MFAP5 Microfibril associated protein 5, Sus scrofa

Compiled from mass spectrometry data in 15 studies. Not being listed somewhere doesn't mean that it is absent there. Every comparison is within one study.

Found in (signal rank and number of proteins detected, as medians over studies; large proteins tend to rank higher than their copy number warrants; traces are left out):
- breast — rank 540 of 2200 (1 study)
- heart left ventricle — rank 430 of 1300 (1 study)
- right ventricle — rank 1400 of 5000 (1 study)
- left atrium — rank 1500 of 5200 (1 study)
- left ventricle — rank 1600 of 5000 (1 study)
- fermented sausage (Sus scrofa with Lactococcus lactis) — rank 1100 of 1900 (1 study)
- right atrium — rank 1800 of 5200 (1 study)
- artery — rank 1200 of 2100 (1 study)
- skeletal muscle — rank 1400 of 3000 (1 study)
- lung — rank 1800 of 4600 (1 study)
- longissimus dorsi muscle — rank 1900 of 5100 (1 study)
- lung lower lobe — rank 1900 of 3200 (1 study)
- endometrium — rank 2600 of 5100 (1 study)
- pancreas — rank 3000 of 6500 (2 studies, 2500 to 3500)
- lung — rank 2800 of 4200 (2 studies, 1500 to 4100)
- liver — rank 3900 of 5600 (1 study)

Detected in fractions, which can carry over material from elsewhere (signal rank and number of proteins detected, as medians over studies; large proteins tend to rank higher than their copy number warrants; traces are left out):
- stomach, decellularized extracellular matrix — rank 59 of 660 (1 study)
- small intestine, extracellular matrix — rank 62 of 700 (1 study)
- stomach, extracellular matrix — rank 150 of 560 (1 study)
- breast, decellularized extracellular matrix — rank 280 of 1300 (1 study)

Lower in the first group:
- 6 months vs 0 months old, small-body Lijiang pigs, in longissimus dorsi muscle of small-body Lijiang pigs: 1.7-fold (n=3)